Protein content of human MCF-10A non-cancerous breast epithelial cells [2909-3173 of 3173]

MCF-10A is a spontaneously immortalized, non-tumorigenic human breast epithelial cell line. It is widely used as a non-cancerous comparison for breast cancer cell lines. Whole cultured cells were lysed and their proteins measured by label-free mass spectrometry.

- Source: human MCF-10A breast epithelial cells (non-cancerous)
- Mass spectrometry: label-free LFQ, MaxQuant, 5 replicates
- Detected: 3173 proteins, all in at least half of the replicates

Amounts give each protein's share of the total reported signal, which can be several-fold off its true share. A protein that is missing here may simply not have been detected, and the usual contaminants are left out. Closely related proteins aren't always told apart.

| gene | accession | description | abundance (ppm) | detected in |
| --- | --- | --- | --- | --- |
| FMNL2 | Q96PY5 | Formin-like protein 2 | 23 | 5/5 |
| AATF | Q9NY61 | Protein AATF | 23 | 3/5 |
| FAM114A2 | Q9NRY5 | Protein FAM114A2 | 23 | 5/5 |
| ZC3H14 | Q6PJT7 | Zinc finger CCCH domain-containing protein 14 | 22 | 5/5 |
| CDS1 | Q92903 | Phosphatidate cytidylyltransferase 1 | 22 | 4/5 |
| STRIP1/STRIP2 | Q5VSL9 | Striatin-interacting protein 1 | 22 | 5/5 |
| TP53BP1 | Q12888 | TP53-binding protein 1 | 22 | 4/5 |
| AAK1 | Q2M2I8 | AP2-associated protein kinase 1 | 22 | 4/5 |
| HEATR3 | Q7Z4Q2 | HEAT repeat-containing protein 3 | 22 | 5/5 |
| MRPL53 | Q96EL3 | Large ribosomal subunit protein mL53 | 22 | 5/5 |
| BCS1L | Q9Y276 | Mitochondrial chaperone BCS1 | 22 | 5/5 |
| DOCK9 | Q9BZ29 | Dedicator of cytokinesis protein 9 | 22 | 3/5 |
| SETD3 | Q86TU7 | Actin-histidine N-methyltransferase | 22 | 5/5 |
| CTSH | P09668 | Pro-cathepsin H | 22 | 3/5 |
| RMDN3 | Q96TC7 | Regulator of microtubule dynamics protein 3 | 22 | 5/5 |
| SCFD2 | Q8WU76 | Sec1 family domain-containing protein 2 | 22 | 4/5 |
| SDSL | Q96GA7 | Serine dehydratase-like | 22 | 5/5 |
| VPS50 | Q96JG6 | Syndetin | 22 | 5/5 |
| GAN | Q9H2C0 | Gigaxonin | 22 | 5/5 |
| STX8 | Q9UNK0 | Syntaxin-8 | 22 | 4/5 |
| TBK1 | Q9UHD2 | Serine/threonine-protein kinase TBK1 | 22 | 4/5 |
| CLIC2 | O15247 | Chloride intracellular channel protein 2 | 22 | 3/5 |
| ERAP1 | Q9NZ08 | Endoplasmic reticulum aminopeptidase 1 | 22 | 5/5 |
| IFI35 | P80217 | Interferon-induced 35 kDa protein | 22 | 5/5 |
| ITPKC | Q96DU7 | Inositol-trisphosphate 3-kinase C | 22 | 4/5 |
| NMD3 | Q96D46 | 60S ribosomal export protein NMD3 | 22 | 5/5 |
| EXOSC10 | Q01780 | Exosome complex component 10 | 22 | 4/5 |
| ZNF326 | Q5BKZ1 | DBIRD complex subunit ZNF326 | 22 | 5/5 |
| CCDC51 | Q96ER9 | Mitochondrial potassium channel | 22 | 4/5 |
| ESRP2 | Q9H6T0 | Epithelial splicing regulatory protein 2 | 22 | 5/5 |
| TIMM21 | Q9BVV7 | Mitochondrial import inner membrane translocase subunit Tim21 | 22 | 5/5 |
| RAB34 | Q9BZG1 | Ras-related protein Rab-34 | 22 | 4/5 |
| ISOC1 | Q96CN7 | Isochorismatase domain-containing protein 1 | 22 | 5/5 |
| PHKA1 | P46020 | Phosphorylase b kinase regulatory subunit alpha, skeletal muscle isoform | 22 | 4/5 |
| AGRN | O00468 | Agrin | 22 | 4/5 |
| TMA16 | Q96EY4 | Translation machinery-associated protein 16 | 22 | 5/5 |
| TRMT6 | Q9UJA5 | tRNA (adenine(58)-N(1))-methyltransferase non-catalytic subunit TRM6 | 22 | 5/5 |
| MRPS25 | P82663 | Small ribosomal subunit protein mS25 | 22 | 4/5 |
| MAN2B1 | O00754 | Lysosomal alpha-mannosidase | 22 | 4/5 |
| EXOSC3 | Q9NQT5 | Exosome complex component RRP40 | 22 | 3/5 |
| SNX4 | O95219 | Sorting nexin-4 | 22 | 4/5 |
| PPIG | Q13427 | Peptidyl-prolyl cis-trans isomerase G | 22 | 5/5 |
| WDFY1 | Q8IWB7 | WD repeat and FYVE domain-containing protein 1 | 21 | 3/5 |
| ACYP1 | P07311 | Acylphosphatase-1 | 21 | 4/5 |
| VPS36 | Q86VN1 | Vacuolar protein-sorting-associated protein 36 | 21 | 5/5 |
| TTC38 | Q5R3I4 | Tetratricopeptide repeat protein 38 | 21 | 5/5 |
| SLC39A10 | Q9ULF5 | Zinc transporter ZIP10 | 21 | 3/5 |
| IMP3 | Q9NV31 | U3 small nucleolar ribonucleoprotein protein IMP3 | 21 | 4/5 |
| USP8 | P40818 | Ubiquitin carboxyl-terminal hydrolase 8 | 21 | 4/5 |
| TMTC3 | Q6ZXV5 | Protein O-mannosyl-transferase TMTC3 | 21 | 4/5 |
| VCPIP1 | Q96JH7 | Deubiquitinating protein VCPIP1 | 21 | 4/5 |
| BIRC6 | Q9NR09 | Dual E2 ubiquitin-conjugating enzyme/E3 ubiquitin-protein ligase BIRC6 | 21 | 4/5 |
| UFSP2 | Q9NUQ7 | Ufm1-specific protease 2 | 21 | 3/5 |
| DDX56 | Q9NY93 | Probable ATP-dependent RNA helicase DDX56 | 21 | 4/5 |
| NELFB | Q8WX92 | Negative elongation factor B | 21 | 5/5 |
| COA7 | Q96BR5 | Cytochrome c oxidase assembly factor 7 | 21 | 4/5 |
| GRK2/GRK3 | P25098 | Beta-adrenergic receptor kinase 1 | 21 | 5/5 |
| KRI1 | Q8N9T8 | Protein KRI1 homolog | 21 | 5/5 |
| EPHA2 | P29317 | Ephrin type-A receptor 2 | 21 | 5/5 |
| KDM3B | Q7LBC6 | Lysine-specific demethylase 3B | 21 | 4/5 |
| FRMD8 | Q9BZ67 | FERM domain-containing protein 8 | 21 | 4/5 |
| COG3 | Q96JB2 | Conserved oligomeric Golgi complex subunit 3 | 21 | 5/5 |
| OSBPL10 | Q9BXB5 | Oxysterol-binding protein-related protein 10 | 21 | 5/5 |
| SCD5 | Q86SK9 | Stearoyl-CoA desaturase 5 | 21 | 4/5 |
| PDXDC1 | Q6P996 | Pyridoxal-dependent decarboxylase domain-containing protein 1 | 21 | 3/5 |
| CLNS1A | P54105 | Methylosome subunit pICln | 20 | 3/5 |
| XPNPEP3 | Q9NQH7 | Xaa-Pro aminopeptidase 3 | 20 | 5/5 |
| VPS4A | Q9UN37 | Vacuolar protein sorting-associated protein 4A | 20 | 3/5 |
| NBAS | A2RRP1 | NBAS subunit of NRZ tethering complex | 20 | 5/5 |
| C11orf54 | Q9H0W9 | Ester hydrolase C11orf54 | 20 | 4/5 |
| GID8 | Q9NWU2 | Glucose-induced degradation protein 8 homolog | 20 | 3/5 |
| TRAPPC5 | Q8IUR0 | Trafficking protein particle complex subunit 5 | 20 | 5/5 |
| ABCC3 | O15438 | ATP-binding cassette sub-family C member 3 | 20 | 5/5 |
| NHERF2 | Q15599 | Na(+)/H(+) exchange regulatory cofactor NHE-RF2 | 20 | 4/5 |
| PIGU | Q9H490 | GPI-anchor transamidase component PIGU | 20 | 3/5 |
| TRIP13 | Q15645 | Pachytene checkpoint protein 2 homolog | 20 | 4/5 |
| DCTPP1 | Q9H773 | dCTP pyrophosphatase 1 | 20 | 3/5 |
| RBM47 | A0AV96 | RNA-binding protein 47 | 20 | 5/5 |
| ALDH5A1 | P51649 | Succinate-semialdehyde dehydrogenase, mitochondrial | 20 | 3/5 |
| DIDO1 | Q9BTC0 | Death-inducer obliterator 1 | 20 | 4/5 |
| FAHD2A/FAHD2B | Q96GK7 | Oxaloacetate tautomerase FAHD2A, mitochondrial | 20 | 3/5 |
| SNTB2 | Q13425 | Beta-2-syntrophin | 20 | 4/5 |
| EXOSC8 | Q96B26 | Exosome complex component RRP43 | 20 | 3/5 |
| VPS26C | O14972 | Vacuolar protein sorting-associated protein 26C | 20 | 4/5 |
| GIT1 | Q9Y2X7 | ARF GTPase-activating protein GIT1 | 20 | 4/5 |
| ATP2C1 | P98194 | Calcium-transporting ATPase type 2C member 1 | 20 | 5/5 |
| NXF1 | Q9UBU9 | Nuclear RNA export factor 1 | 20 | 5/5 |
| GNA13 | Q14344 | Guanine nucleotide-binding protein subunit alpha-13 | 20 | 3/5 |
| ARID1A | O14497 | AT-rich interactive domain-containing protein 1A | 20 | 5/5 |
| NOL10 | Q9BSC4 | Nucleolar protein 10 | 20 | 4/5 |
| RABGAP1 | Q9Y3P9 | Rab GTPase-activating protein 1 | 20 | 4/5 |
| AFG2A | Q8NB90 | ATPase family gene 2 protein homolog A | 19 | 5/5 |
| MAST4 | O15021 | Microtubule-associated serine/threonine-protein kinase 4 | 19 | 5/5 |
| PAK4 | O96013 | Serine/threonine-protein kinase PAK 4 | 19 | 5/5 |
| HTATSF1 | O43719 | 17S U2 SnRNP complex component HTATSF1 | 19 | 5/5 |
| DCTN5 | Q9BTE1 | Dynactin subunit 5 | 19 | 4/5 |
| LARP4 | Q71RC2 | La-related protein 4 | 19 | 4/5 |
| MRPL16 | Q9NX20 | Large ribosomal subunit protein uL16m | 19 | 4/5 |
| GAK | O14976 | Cyclin-G-associated kinase | 19 | 5/5 |
| TRMT1 | Q9NXH9 | tRNA (guanine(26)-N(2))-dimethyltransferase | 19 | 5/5 |
| TNFAIP2 | Q03169 | Tumor necrosis factor alpha-induced protein 2 | 19 | 5/5 |
| CENPV | Q7Z7K6 | Centromere protein V | 19 | 4/5 |
| LPGAT1 | Q92604 | Acyl-CoA:lysophosphatidylglycerol acyltransferase 1 | 19 | 4/5 |
| RING1 | Q06587 | E3 ubiquitin-protein ligase RING1 | 19 | 3/5 |
| VAMP7 | P51809 | Vesicle-associated membrane protein 7 | 19 | 3/5 |
| FDX1 | P10109 | Adrenodoxin, mitochondrial | 19 | 4/5 |
| PPP1R10 | Q96QC0 | Serine/threonine-protein phosphatase 1 regulatory subunit 10 | 19 | 5/5 |
| NCEH1 | Q6PIU2 | Neutral cholesterol ester hydrolase 1 | 19 | 5/5 |
| SLC12A4 | Q9UP95 | Solute carrier family 12 member 4 | 19 | 5/5 |
| ARFGEF2 | Q9Y6D5 | Brefeldin A-inhibited guanine nucleotide-exchange protein 2 | 19 | 4/5 |
| PPP4R3A | Q6IN85 | Serine/threonine-protein phosphatase 4 regulatory subunit 3A | 19 | 5/5 |
| DHTKD1 | Q96HY7 | 2-oxoadipate dehydrogenase complex component E1 | 19 | 5/5 |
| UBR5 | O95071 | E3 ubiquitin-protein ligase UBR5 | 19 | 5/5 |
| AMPD2 | Q01433 | AMP deaminase 2 | 19 | 3/5 |
| AGPAT1 | Q99943 | 1-acyl-sn-glycerol-3-phosphate acyltransferase alpha | 19 | 5/5 |
| EXOSC1 | Q9Y3B2 | Exosome complex component CSL4 | 19 | 3/5 |
| TGFBI | Q15582 | Transforming growth factor-beta-induced protein ig-h3 | 19 | 5/5 |
| NT5C | Q8TCD5 | 5'(3')-deoxyribonucleotidase, cytosolic type | 18 | 5/5 |
| MACC1 | Q6ZN28 | Metastasis-associated in colon cancer protein 1 | 18 | 4/5 |
| CBL | P22681 | E3 ubiquitin-protein ligase CBL | 18 | 4/5 |
| RAPGEF6 | Q8TEU7 | Rap guanine nucleotide exchange factor 6 | 18 | 3/5 |
| MON2 | Q7Z3U7 | Protein MON2 homolog | 18 | 5/5 |
| TMLHE | Q9NVH6 | Trimethyllysine dioxygenase, mitochondrial | 18 | 4/5 |
| GON7 | Q9BXV9 | EKC/KEOPS complex subunit GON7 | 18 | 3/5 |
| CDK9 | P50750 | Cyclin-dependent kinase 9 | 18 | 4/5 |
| CCDC93 | Q567U6 | Coiled-coil domain-containing protein 93 | 18 | 4/5 |
| NOL9 | Q5SY16 | Polynucleotide 5'-hydroxyl-kinase NOL9 | 18 | 3/5 |
| UQCC1 | Q9NVA1 | Ubiquinol-cytochrome c reductase complex assembly factor 1 | 18 | 4/5 |
| PIK3R1 | P27986 | Phosphatidylinositol 3-kinase regulatory subunit alpha | 17 | 5/5 |
| SLC4A7 | Q9Y6M7 | Sodium bicarbonate cotransporter 3 | 17 | 3/5 |
| RWDD4 | Q6NW29 | RWD domain-containing protein 4 | 17 | 5/5 |
| SLC27A1 | Q6PCB7 | Long-chain fatty acid transport protein 1 | 17 | 4/5 |
| PDK1 | Q15118 | [Pyruvate dehydrogenase (acetyl-transferring)] kinase isozyme 1, mitochondrial | 17 | 4/5 |
| BRCC3 | P46736 | Lys-63-specific deubiquitinase BRCC36 | 17 | 3/5 |
| EXOC3 | O60645 | Exocyst complex component 3 | 17 | 4/5 |
| DPH2 | Q9BQC3 | 2-(3-amino-3-carboxypropyl)histidine synthase subunit 2 | 17 | 5/5 |
| WDR75 | Q8IWA0 | WD repeat-containing protein 75 | 17 | 5/5 |
| YIF1B | Q5BJH7 | Protein YIF1B | 17 | 3/5 |
| METTL26 | Q96S19 | Methyltransferase-like 26 | 17 | 3/5 |
| GEMIN4 | P57678 | Gem-associated protein 4 | 17 | 5/5 |
| CDK5 | Q00535 | Cyclin-dependent kinase 5 | 17 | 5/5 |
| AAMP | Q13685 | Angio-associated migratory cell protein | 17 | 3/5 |
| PRRC2A | P48634 | Protein PRRC2A | 16 | 3/5 |
| AQR | O60306 | RNA helicase aquarius | 16 | 4/5 |
| RFC4 | P35249 | Replication factor C subunit 4 | 16 | 3/5 |
| TXLNG | Q9NUQ3 | Gamma-taxilin | 16 | 3/5 |
| CSRP2 | Q16527 | Cysteine and glycine-rich protein 2 | 16 | 3/5 |
| MFGE8 | Q08431 | Lactadherin | 16 | 3/5 |
| GOLGA4 | Q13439 | Golgin subfamily A member 4 | 16 | 3/5 |
| PARD3 | Q8TEW0 | Partitioning defective 3 homolog | 16 | 4/5 |
| UBE2A | P49459 | Ubiquitin-conjugating enzyme E2 A | 16 | 4/5 |
| PPTC7 | Q8NI37 | Protein phosphatase PTC7 homolog | 16 | 3/5 |
| SPAG7 | O75391 | Sperm-associated antigen 7 | 16 | 3/5 |
| EPS8 | Q12929 | Epidermal growth factor receptor kinase substrate 8 | 16 | 3/5 |
| IKBKB | O14920 | Inhibitor of nuclear factor kappa-B kinase subunit beta | 16 | 3/5 |
| ITM2B | Q9Y287 | Integral membrane protein 2B | 15 | 3/5 |
| PSMG2 | Q969U7 | Proteasome assembly chaperone 2 | 15 | 4/5 |
| SMYD2 | Q9NRG4 | N-lysine methyltransferase SMYD2 | 15 | 3/5 |
| FBXO7 | Q9Y3I1 | F-box only protein 7 | 15 | 5/5 |
| RABGAP1L | Q5R372 | Rab GTPase-activating protein 1-like | 15 | 5/5 |
| AAAS | Q9NRG9 | Aladin | 15 | 4/5 |
| YME1L1 | Q96TA2 | ATP-dependent zinc metalloprotease YME1L1 | 15 | 3/5 |
| PIEZO1 | Q92508 | Piezo-type mechanosensitive ion channel component 1 | 15 | 4/5 |
| HDHD2 | Q9H0R4 | Haloacid dehalogenase-like hydrolase domain-containing protein 2 | 15 | 3/5 |
| JUND | P17535 | Transcription factor JunD | 15 | 3/5 |
| MAN2A1 | Q16706 | Alpha-mannosidase 2 | 15 | 3/5 |
| UTP20 | O75691 | Small subunit processome component 20 homolog | 15 | 5/5 |
| TNC | P24821 | Tenascin | 15 | 3/5 |
| HOOK3 | Q86VS8 | Protein Hook homolog 3 | 15 | 5/5 |
| RPTOR | Q8N122 | Regulatory-associated protein of mTOR | 15 | 4/5 |
| TMEM263 | Q8WUH6 | Transmembrane protein 263 | 15 | 3/5 |
| COG1 | Q8WTW3 | Conserved oligomeric Golgi complex subunit 1 | 15 | 4/5 |
| INTS1 | Q8N201 | Integrator complex subunit 1 | 14 | 4/5 |
| GALNT7 | Q86SF2 | N-acetylgalactosaminyltransferase 7 | 14 | 3/5 |
| RPRD2 | Q5VT52 | Regulation of nuclear pre-mRNA domain-containing protein 2 | 14 | 3/5 |
| SLC43A3 | Q8NBI5 | Equilibrative nucleobase transporter 1 | 14 | 3/5 |
| WASH6P | Q9NQA3 | WAS protein family homolog 6 | 14 | 3/5 |
| OCLN | Q16625 | Occludin | 14 | 3/5 |
| TFB2M | Q9H5Q4 | Dimethyladenosine transferase 2, mitochondrial | 14 | 4/5 |
| ICAM1 | P05362 | Intercellular adhesion molecule 1 | 14 | 3/5 |
| MORC3 | Q14149 | MORC family CW-type zinc finger protein 3 | 14 | 4/5 |
| CRELD2 | Q6UXH1 | Protein disulfide isomerase CRELD2 | 14 | 3/5 |
| VPS33A | Q96AX1 | Vacuolar protein sorting-associated protein 33A | 14 | 5/5 |
| GPATCH8 | Q9UKJ3 | G patch domain-containing protein 8 | 14 | 4/5 |
| ASAP1 | Q9ULH1 | Arf-GAP with SH3 domain, ANK repeat and PH domain-containing protein 1 | 14 | 3/5 |
| KIF21A | Q7Z4S6 | Kinesin-like protein KIF21A | 14 | 3/5 |
| POLD1 | P28340 | DNA polymerase delta catalytic subunit | 14 | 4/5 |
| MYCBP2 | O75592 | E3 ubiquitin-protein ligase MYCBP2 | 14 | 4/5 |
| MTR | Q99707 | Methionine synthase | 13 | 3/5 |
| TEX2 | Q8IWB9 | Testis-expressed protein 2 | 13 | 3/5 |
| KCNN4 | O15554 | Intermediate conductance calcium-activated potassium channel protein 4 | 13 | 4/5 |
| DIP2B | Q9P265 | Disco-interacting protein 2 homolog B | 13 | 3/5 |
| FTO | Q9C0B1 | Alpha-ketoglutarate-dependent dioxygenase FTO | 13 | 5/5 |
| CDC27 | P30260 | Cell division cycle protein 27 homolog | 13 | 3/5 |
| PFKFB4 | Q16877 | 6-phosphofructo-2-kinase/fructose-2,6-bisphosphatase 4 | 13 | 3/5 |
| LTBP1 | Q14766 | Latent-transforming growth factor beta-binding protein 1 | 13 | 3/5 |
| SLC35E1 | Q96K37 | Solute carrier family 35 member E1 | 13 | 3/5 |
| MSH6 | P52701 | DNA mismatch repair protein Msh6 | 13 | 5/5 |
| PARP9 | Q8IXQ6 | Protein mono-ADP-ribosyltransferase PARP9 | 13 | 5/5 |
| ABHD16A | O95870 | Phosphatidylserine lipase ABHD16A | 13 | 3/5 |
| INTS14 | Q96SY0 | Integrator complex subunit 14 | 13 | 3/5 |
| WDR33 | Q9C0J8 | pre-mRNA 3' end processing protein WDR33 | 13 | 3/5 |
| PIK3R4 | Q99570 | Phosphoinositide 3-kinase regulatory subunit 4 | 13 | 3/5 |
| ADGRE5 | P48960 | Adhesion G protein-coupled receptor E5 | 13 | 5/5 |
| CHMP7 | Q8WUX9 | Charged multivesicular body protein 7 | 13 | 5/5 |
| SDR39U1 | Q9NRG7 | Epimerase family protein SDR39U1 | 13 | 4/5 |
| DDX52 | Q9Y2R4 | Probable ATP-dependent RNA helicase DDX52 | 13 | 3/5 |
| VIRMA | Q69YN4 | Protein virilizer homolog | 13 | 5/5 |
| PDS5B | Q9NTI5 | Sister chromatid cohesion protein PDS5 homolog B | 13 | 3/5 |
| GLMN | Q92990 | Glomulin | 12 | 3/5 |
| TRMT61A | Q96FX7 | tRNA (adenine(58)-N(1))-methyltransferase catalytic subunit TRMT61A | 12 | 3/5 |
| PBRM1 | Q86U86 | Protein polybromo-1 | 12 | 5/5 |
| NCKIPSD | Q9NZQ3 | NCK-interacting protein with SH3 domain | 12 | 3/5 |
| L2HGDH | Q9H9P8 | L-2-hydroxyglutarate dehydrogenase, mitochondrial | 12 | 3/5 |
| CDK6 | Q00534 | Cyclin-dependent kinase 6 | 12 | 3/5 |
| CPS1 | P31327 | Carbamoyl-phosphate synthase [ammonia], mitochondrial | 12 | 3/5 |
| ZMYND8 | Q9ULU4 | MYND-type zinc finger-containing chromatin reader ZMYND8 | 12 | 3/5 |
| ZZEF1 | O43149 | Zinc finger ZZ-type and EF-hand domain-containing protein 1 | 12 | 3/5 |
| TIA1 | P31483 | Cytotoxic granule associated RNA binding protein TIA1 | 12 | 3/5 |
| SMC4 | Q9NTJ3 | Structural maintenance of chromosomes protein 4 | 12 | 5/5 |
| STX16 | O14662 | Syntaxin-16 | 11 | 3/5 |
| KIF1B | O60333 | Kinesin-like protein KIF1B | 11 | 3/5 |
| MRC2 | Q9UBG0 | C-type mannose receptor 2 | 11 | 3/5 |
| RFC2 | P35250 | Replication factor C subunit 2 | 11 | 3/5 |
| B3KM43 | B3KM43 | cDNA FLJ10228 fis, clone HEMBB1000119, highly similar to N-acetylserotonin O-methyltransferase-like protein | 11 | 3/5 |
| ARAP1 | Q96P48 | Arf-GAP with Rho-GAP domain, ANK repeat and PH domain-containing protein 1 | 11 | 4/5 |
| ARHGAP18 | Q8N392 | Rho GTPase-activating protein 18 | 11 | 3/5 |
| ITPR2 | Q14571 | Inositol 1,4,5-trisphosphate-gated calcium channel ITPR2 | 11 | 4/5 |
| ATG9A | Q7Z3C6 | Autophagy-related protein 9A | 10 | 3/5 |
| SAMHD1 | Q9Y3Z3 | Deoxynucleoside triphosphate triphosphohydrolase SAMHD1 | 10 | 4/5 |
| TMF1 | P82094 | TATA element modulatory factor | 10 | 3/5 |
| ALG12 | Q9BV10 | Dol-P-Man:Man(7)GlcNAc(2)-PP-Dol alpha-1,6-mannosyltransferase | 10 | 3/5 |
| PLEK2 | Q9NYT0 | Pleckstrin-2 | 10 | 5/5 |
| STAT5B | P51692 | Signal transducer and activator of transcription 5B | 9.8 | 3/5 |
| MNAT1 | P51948 | CDK-activating kinase assembly factor MAT1 | 9.7 | 3/5 |
| PHKB | Q93100 | Phosphorylase b kinase regulatory subunit beta | 9.6 | 3/5 |
| TUBGCP3 | Q96CW5 | Gamma-tubulin complex component 3 | 9.5 | 3/5 |
| PARP14 | Q460N5 | Protein mono-ADP-ribosyltransferase PARP14 | 9.5 | 5/5 |
| CDK2 | P24941 | Cyclin-dependent kinase 2 | 9.4 | 3/5 |
| PPP1R21 | Q6ZMI0 | Protein phosphatase 1 regulatory subunit 21 | 9.2 | 3/5 |
| PSME4 | Q14997 | Proteasome activator complex subunit 4 | 9.1 | 3/5 |
| TARBP1 | Q13395 | tRNA (guanosine(18)-2'-O)-methyltransferase TARBP1 | 9.1 | 5/5 |
| ANAPC1 | Q9H1A4 | Anaphase-promoting complex subunit 1 | 8.8 | 4/5 |
| MZT2B | Q6NZ67 | Mitotic-spindle organizing protein 2B | 8.6 | 3/5 |
| NACC1 | Q96RE7 | Nucleus accumbens-associated protein 1 | 8.5 | 3/5 |
| ACAP2 | Q15057 | Arf-GAP with coiled-coil, ANK repeat and PH domain-containing protein 2 | 8.4 | 3/5 |
| BAG1 | Q99933 | BAG family molecular chaperone regulator 1 | 8.4 | 3/5 |
| HTT | P42858 | Huntingtin | 8.4 | 3/5 |
| PLXNA1 | Q9UIW2 | Plexin-A1 | 8.2 | 3/5 |
| CMTR1 | Q8N1G2 | Cap-specific mRNA (nucleoside-2'-O-)-methyltransferase 1 | 7.9 | 3/5 |
| NGDN | Q8NEJ9 | Neuroguidin | 7.8 | 3/5 |
| RARS2 | Q5T160 | Probable arginine--tRNA ligase, mitochondrial | 7.5 | 4/5 |
| SLC12A6 | Q9UHW9 | Solute carrier family 12 member 6 | 6.8 | 3/5 |
| PIGN | O95427 | GPI ethanolamine phosphate transferase 1 | 6.7 | 3/5 |
| ZC3HC1 | Q86WB0 | Zinc finger C3HC-type protein 1 | 6.4 | 4/5 |
| TELO2 | Q9Y4R8 | Telomere length regulation protein TEL2 homolog | 6.3 | 5/5 |
| CCN1 | O00622 | CCN family member 1 | 6.2 | 3/5 |
| DDAH1 | O94760 | N(G),N(G)-dimethylarginine dimethylaminohydrolase 1 | 6 | 3/5 |
| PPIP5K2/PPIP5K1 | O43314 | Inositol hexakisphosphate and diphosphoinositol-pentakisphosphate kinase 2 | 5.7 | 5/5 |
| INTS9 | Q9NV88 | Integrator complex subunit 9 | 5.3 | 3/5 |
| SESTD1 | Q86VW0 | SEC14 domain and spectrin repeat-containing protein 1 | 5 | 3/5 |
| HEATR5A | Q86XA9 | HEAT repeat-containing protein 5A | 4.7 | 4/5 |
| MAGED2 | Q9UNF1 | Melanoma-associated antigen D2 | 3.3 | 3/5 |
| PIK3C2A | O00443 | Phosphatidylinositol 4-phosphate 3-kinase C2 domain-containing subunit alpha | 3.2 | 3/5 |
| NCAPD2 | Q15021 | Condensin complex subunit 1 | 1.9 | 5/5 |